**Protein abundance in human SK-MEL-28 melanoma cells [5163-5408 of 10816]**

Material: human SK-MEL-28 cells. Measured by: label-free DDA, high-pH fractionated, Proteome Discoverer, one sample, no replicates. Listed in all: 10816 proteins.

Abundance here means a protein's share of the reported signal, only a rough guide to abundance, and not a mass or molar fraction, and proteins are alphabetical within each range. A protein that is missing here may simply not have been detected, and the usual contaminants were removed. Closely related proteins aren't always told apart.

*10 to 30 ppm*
* Tyrosine-protein kinase ABL1 (ABL1)
* Acyl-CoA-binding domain-containing protein 6 (ACBD6)
* Adhesion G-protein coupled receptor V1 (ADGRV1)
* Arf-GAP domain and FG repeat-containing protein 2 (AGFG2)
* tRNA (carboxymethyluridine(34)-5-O)-methyltransferase ALKBH8 (ALKBH8)
* Anaphase-promoting complex subunit 4 (ANAPC4)
* Ankyrin repeat domain-containing protein 40 (ANKRD40)
* Ankyrin repeat domain-containing protein 50 (ANKRD50)
* AP-1 complex subunit sigma-1A (AP1S1)
* Rho guanine nucleotide exchange factor 16 (ARHGEF16)
* Rho guanine nucleotide exchange factor 17 (ARHGEF17)
* AT-rich interactive domain-containing protein 4B (ARID4B)
* Argininosuccinate synthase (ASS1)
* Phospholipid-transporting ATPase IG (ATP11C)
* ATPase inhibitor, mitochondrial (ATP5IF1)
* Renin receptor (ATP6AP2)
* Ubiquitin carboxyl-terminal hydrolase BAP1 (BAP1)
* BRCA1-associated RING domain protein 1 (BARD1)
* BCL-6 corepressor (BCOR)
* Myc box-dependent-interacting protein 1 (BIN1)
* BLOC-1-related complex subunit 6 (BORCS6)
* UPF0688 protein C1orf174 (C1orf174)
* Bombesin receptor-activated protein C6orf89 (C6orf89)
* Calcium/calmodulin-dependent protein kinase type II subunit gamma (CAMK2G)
* Calmodulin-regulated spectrin-associated protein 3 (CAMSAP3)
* Caspase-10 (CASP10)
* Zinc finger protein castor homolog 1 (CASZ1)
* Coiled-coil domain-containing protein 186 (CCDC186)
* Coiled-coil domain-containing protein 91 (CCDC91)
* Coiled-coil domain-containing protein 9B (CCDC9B)
* Copper chaperone for superoxide dismutase (CCS)
* Platelet glycoprotein 4 (CD36)
* Membrane cofactor protein (CD46)
* Cell division cycle protein 20 homolog (CDC20)
* Borealin (CDCA8)
* Centromere protein H (CENPH)
* Craniofacial development protein 1 (CFDP1)
* Glutathione-specific gamma-glutamylcyclotransferase 2 (CHAC2)
* N-chimaerin (CHN1)
* Corepressor interacting with RBPJ 1 (CIR1)
* CCR4-NOT transcription complex subunit 8 (CNOT8)
* Cytoplasmic polyadenylation element-binding protein 2 (CPEB2)
* Carnitine O-acetyltransferase (CRAT)
* Peroxisomal carnitine O-octanoyltransferase (CROT)
* Cysteine and glycine-rich protein 2 (CSRP2)
* Cleavage stimulation factor subunit 2 tau variant (CSTF2T)
* Spliceosome-associated protein CWC15 homolog (CWC15)
* Cytochrome b5 reductase 4 (CYB5R4)
* N(G),N(G)-dimethylarginine dimethylaminohydrolase 1 (DDAH1)
* Probable ATP-dependent RNA helicase DDX60 (DDX60)
* DENN domain-containing protein 10 (DENND10)
* DENN domain-containing protein 2B (DENND2B)
* GATOR1 complex protein DEPDC5 (DEPDC5)
* DNA fragmentation factor subunit beta (DFFB)
* DnaJ homolog subfamily C member 21 (DNAJC21)
* Dipeptidyl peptidase 8 (DPP8)
* Desmocollin-2 (DSC2)
* Endonuclease G, mitochondrial (ENDOG)
* Ephrin type-A receptor 2 (EPHA2)
* Receptor tyrosine-protein kinase erbB-3 (ERBB3)
* ETS translocation variant 3 (ETV3)
* Fatty acid-binding protein, brain (FABP7)
* FAS-associated death domain protein (FADD)
* Fas apoptotic inhibitory molecule 1 (FAIM)
* Protein FAM136A (FAM136A)
* Protein FAM83G (FAM83G)
* F-BAR and double SH3 domains protein 1 (FCHSD1)
* Tyrosine-protein kinase Fer (FER)
* Polyphosphoinositide phosphatase (FIG4)
* FAD-dependent oxidoreductase domain-containing protein 1 (FOXRED1)
* Extracellular matrix organizing protein FRAS1 (FRAS1)
* 40S small subunit processome assembly factor 1 (FSAF1)
* Fibronectin type III and SPRY domain-containing protein 1 (FSD1)
* Ferritin light chain (FTL)
* Frataxin, mitochondrial (FXN)
* Guanylate-binding protein 1 (GBP1)
* Gem-associated protein 2 (GEMIN2)
* Gem-associated protein 6 (GEMIN6)
* FAD-linked sulfhydryl oxidase ALR (GFER)
* Glucose-induced degradation protein 4 homolog (GID4)
* GRB10-interacting GYF protein 1 (GIGYF1)
* Gap junction beta-1 protein (GJB1)
* Glutaredoxin-2, mitochondrial (GLRX2)
* Guanine nucleotide-binding protein G(I)/G(S)/G(O) subunit gamma-2 (GNG2)
* GPN-loop GTPase 1 (GPN1)
* Growth factor receptor-bound protein 10 (GRB10)
* G protein-coupled receptor kinase 5 (GRK5)
* Maleylacetoacetate isomerase (GSTZ1)
* 5-taurinomethyluridine-[tRNA] synthase subunit GTPB3, mitochondrial (GTPBP3)
* Gametocyte-specific factor 1 (GTSF1)
* Histone deacetylase 3 (HDAC3)
* HEAT repeat-containing protein 6 (HEATR6)
* Hypoxia-inducible factor 1-alpha inhibitor (HIF1AN)
* HLA class I histocompatibility antigen, alpha chain E (HLA-E)
* Chromatin-remodeling ATPase INO80 (INO80)
* Integrator complex subunit 2 (INTS2)
* IQ motif and SEC7 domain-containing protein 1 (IQSEC1)
* Interferon-stimulated 20 kDa exonuclease-like 2 (ISG20L2)
* Probable JmjC domain-containing histone demethylation protein 2C (JMJD1C)
* Jupiter microtubule associated homolog 1 (JPT1)
* Histone acetyltransferase KAT2A (KAT2A)
* Katanin p60 ATPase-containing subunit A-like 1 (KATNAL1)
* Keratinocyte-associated transmembrane protein 2 (KCT2)
* Lysine-specific histone demethylase 2 (KDM1B)
* Kinesin-associated protein 3 (KIFAP3)
* Histone-lysine N-methyltransferase 2C (KMT2C)
* Kynurenine--oxoglutarate transaminase 1 (KYAT1)
* EKC/KEOPS complex subunit LAGE3 (LAGE3)
* Ragulator complex protein LAMTOR5 (LAMTOR5)
* Galectin-related protein (LGALSL)
* Legumain (LGMN)
* LLGL scribble cell polarity complex component 2 (LLGL2)
* Low-density lipoprotein receptor-related protein 8 (LRP8)
* Volume-regulated anion channel subunit LRRC8D (LRRC8D)
* Macoilin (MACO1)
* Microtubule-associated protein 1A (MAP1A)
* Dual specificity mitogen-activated protein kinase kinase 6 (MAP2K6)
* Serine/threonine-protein kinase MARK1 (MARK1)
* MAP/microtubule affinity-regulating kinase 3 (MARK3)
* Enoyl-[acyl-carrier-protein] reductase, mitochondrial (MECR)
* Mediator of RNA polymerase II transcription subunit 19 (MED19)
* Menin (MEN1)
* N(6)-adenosine-methyltransferase non-catalytic subunit METTL14 (METTL14)
* Maestro heat-like repeat-containing protein family member 1 (MROH1)
* Metastasis-associated protein MTA3 (MTA3)
* Transcription termination factor 3, mitochondrial (MTERF3)
* Phosphatidylinositol-3,5-bisphosphate 3-phosphatase MTMR2 (MTMR2)
* Myotubularin-related protein 9 (MTMR9)
* Myosin light chain 6B (MYL6B)
* NEDD4-binding protein 2 (N4BP2)
* Probable N-acetyltransferase 14 (NAT14)
* Adaptin ear-binding coat-associated protein 1 (NECAP1)
* Tumor necrosis factor receptor superfamily member 16 (NGFR)
* BOS complex subunit NOMO2 (NOMO2)
* Nuclear receptor-binding factor 2 (NRBF2)
* 5'(3')-deoxyribonucleotidase, cytosolic type (NT5C)
* 5'-nucleotidase domain-containing protein 2 (NT5DC2)
* Tudor-interacting repair regulator protein (NUDT16L1)
* 2'-5'-oligoadenylate synthase 2 (OAS2)
* Oxidoreductase NAD-binding domain-containing protein 1 (OXNAD1)
* P antigen family member 5 (PAGE5)
* Paladin (PALD1)
* InaD-like protein (PATJ)
* Na(+)/H(+) exchange regulatory cofactor NHE-RF3 (PDZK1)
* Peroxisomal membrane protein 11B (PEX11B)
* Peroxisomal biogenesis factor 3 (PEX3)
* Peroxisomal ATPase PEX6 (PEX6)
* Lysine-specific demethylase PHF2 (PHF2)
* Pleckstrin homology-like domain family B member 2 (PHLDB2)
* Piezo-type mechanosensitive ion channel component 1 (PIEZO1)
* PIN2/TERF1-interacting telomerase inhibitor 1 (PINX1)
* Type 2 phosphatidylinositol 4,5-bisphosphate 4-phosphatase (PIP4P2)
* 1-phosphatidylinositol 4,5-bisphosphate phosphodiesterase beta-2 (PLCB2)
* Purine nucleoside phosphorylase (PNP)
* Calcium-independent phospholipase A2-gamma (PNPLA8)
* Protein O-glucosyltransferase 2 (POGLUT2)
* DNA polymerase delta subunit 3 (POLD3)
* Phosphopantothenoylcysteine decarboxylase (PPCDC)
* Protein phosphatase 1 regulatory subunit 14C (PPP1R14C)
* 5'-AMP-activated protein kinase subunit beta-1 (PRKAB1)
* cAMP-dependent protein kinase catalytic subunit beta (PRKACB)
* Mitochondrial ribonuclease P catalytic subunit (PRORP)
* Proline-rich protein 12 (PRR12)
* Proline-rich protein 5 (PRR5)
* Tyrosine-protein phosphatase non-receptor type 2 (PTPN2)
* Tyrosine-protein phosphatase non-receptor type 6 (PTPN6)
* Glutaminyl-peptide cyclotransferase (QPCT)
* Ras-related protein Rab-20 (RAB20)
* Ras-related protein Rab-40C (RAB40C)
* Ran-binding protein 6 (RANBP6)
* Ras GTPase-activating protein 3 (RASA3)
* RNA-binding motif, single-stranded-interacting protein 2 (RBMS2)
* ATP-dependent DNA helicase Q4 (RECQL4)
* Rho-related GTP-binding protein RhoC (RHOC)
* Ribonuclease H2 subunit B (RNASEH2B)
* 2-5A-dependent ribonuclease (RNASEL)
* E3 ubiquitin-protein ligase RNF170 (RNF170)
* Putative RNA polymerase II subunit B1 CTD phosphatase RPAP2 (RPAP2)
* Rhotekin (RTKN)
* Sterile alpha motif domain-containing protein 9 (SAMD9)
* Protein-associating with the carboxyl-terminal domain of ezrin (SCYL3)
* Semaphorin-7A (SEMA7A)
* Seizure 6-like protein 2 (SEZ6L2)
* Vesicle transport protein SFT2C (SFT2D3)
* Shugoshin 2 (SGO2)
* Small glutamine-rich tetratricopeptide repeat-containing protein beta (SGTB)
* SH2 domain-containing adapter protein B (SHB)
* SLAM family member 7 (SLAMF7)
* Mitochondrial ornithine transporter 1 (SLC25A15)
* Solute carrier family 25 member 32 (SLC25A32)
* Sodium bicarbonate cotransporter 3 (SLC4A7)
* SWI/SNF-related matrix-associated actin-dependent regulator of chromatin subfamily A containing DEAD/H box 1 (SMARCAD1)
* Guanine nucleotide exchange protein SMCR8 (SMCR8)
* Histone-lysine N-methyltransferase SMYD3 (SMYD3)
* Alpha-1-syntrophin (SNTA1)
* Sorting nexin-13 (SNX13)
* Protein spire homolog 1 (SPIRE1)
* Squalene monooxygenase (SQLE)
* STARD3 N-terminal-like protein (STARD3NL)
* Signal transducer and activator of transcription 5A (STAT5A)
* Sin3 histone deacetylase corepressor complex component SDS3 (SUDS3)
* Surfeit locus protein 2 (SURF2)
* KICSTOR complex protein SZT2 (SZT2)
* Transcription initiation factor TFIID subunit 7 (TAF7)
* TBC1 domain family member 8B (TBC1D8B)
* Tudor and KH domain-containing protein (TDRKH)
* Thiamine-triphosphatase (THTPA)
* Protein timeless homolog (TIMELESS)
* Metalloproteinase inhibitor 2 (TIMP2)
* Transducin-like enhancer protein 3 (TLE3)
* Transmembrane 7 superfamily member 3 (TM7SF3)
* Complex I assembly factor TMEM126B, mitochondrial (TMEM126B)
* Transmembrane protein 222 (TMEM222)
* Tumor necrosis factor alpha-induced protein 3 (TNFAIP3)
* Activated CDC42 kinase 1 (TNK2)
* DNA topoisomerase 3-beta-1 (TOP3B)
* Cellular tumor antigen p53 (TP53)
* EKC/KEOPS complex subunit TPRKB (TPRKB)
* TNF receptor-associated factor 3 (TRAF3)
* E3 ubiquitin ligase TRAF3IP2 (TRAF3IP2)
* Trafficking protein particle complex subunit 4 (TRAPPC4)
* Tripartite motif-containing protein 16 (TRIM16)
* tRNA methyltransferase 10 homolog A (TRMT10A)
* tRNA (adenine(58)-N(1))-methyltransferase, mitochondrial (TRMT61B)
* tRNA selenocysteine 1-associated protein 1 (TRNAU1AP)
* tRNA-splicing endonuclease subunit Sen2 (TSEN2)
* Dual specificity protein kinase TTK (TTK)
* Tubulin beta-2B chain (TUBB2B)
* Ubiquitin-associated and SH3 domain-containing protein B (UBASH3B)
* E3 ubiquitin-protein ligase E3D (UBE3D)
* Uridine-cytidine kinase 1 (UCK1)
* Protein unc-13 homolog B (UNC13B)
* Ubiquinol-cytochrome c reductase complex assembly factor 2 (UQCC2)
* Vacuolar protein sorting-associated protein 37B (VPS37B)
* Vacuolar protein sorting-associated protein 72 homolog (VPS72)
* Vacuolar protein sorting-associated protein 8 homolog (VPS8)
* WD repeat-containing protein 41 (WDR41)
* DNA repair protein XRCC3 (XRCC3)
* Tyrosine-protein kinase Yes (YES1)
* Zinc finger MYM-type protein 2 (ZMYM2)
* Zinc finger protein 281 (ZNF281)
* Zinc finger protein 292 (ZNF292)
* Zinc finger protein 516 (ZNF516)
* E3 ubiquitin-protein ligase ZNRF2 (ZNRF2)
* Outer kinetochore KNL1 complex subunit ZWINT (ZWINT)
* Protein zyg-11 homolog B (ZYG11B)